H2B.W histone 2 (H2bw2) in Mus musculus [Q9DAB5]

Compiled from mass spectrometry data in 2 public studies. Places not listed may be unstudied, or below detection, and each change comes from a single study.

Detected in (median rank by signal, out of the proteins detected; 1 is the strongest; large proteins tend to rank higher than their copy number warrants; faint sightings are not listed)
- testis; rank 4100 of 7200 (1 study)

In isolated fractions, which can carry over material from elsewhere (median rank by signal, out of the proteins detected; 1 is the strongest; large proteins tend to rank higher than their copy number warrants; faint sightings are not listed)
- leptotene/zygotene spermatocytes, chromatin; rank 290 of 1700 (1 study)
- pachytene/diplotene/diakinesis spermatocytes, chromatin; rank 460 of 2000 (1 study)